Sus scrofa RNA binding protein, mRNA processing factor (RBPMS)

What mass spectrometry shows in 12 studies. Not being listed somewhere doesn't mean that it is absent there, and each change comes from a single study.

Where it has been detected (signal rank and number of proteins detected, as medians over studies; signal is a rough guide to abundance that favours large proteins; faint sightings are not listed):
- heart left ventricle | rank 1200 of 3500 (1 study)
- right ventricle | rank 1700 of 5000 (1 study)
- left atrium | rank 1700 of 5200 (1 study)
- right atrium | rank 1800 of 5200 (1 study)
- left ventricle | rank 1800 of 5000 (1 study)
- artery | rank 1200 of 2100 (1 study)
- lung | rank 1800 of 4600 (1 study)
- endometrium | rank 1900 of 5100 (1 study)
- lung | rank 1900 of 4200 (2 studies, 1500 to 2200)
- pancreatic ductal organoids | rank 2800 of 8300 (1 study)
- anterior pituitary cells | rank 2600 of 6400 (1 study)
- lung upper lobe | rank 2000 of 2900 (1 study)
- lung lower lobe | rank 2200 of 3200 (1 study)
- liver | rank 3800 of 5600 (1 study)
- pancreas | rank 4400 of 6900 (1 study)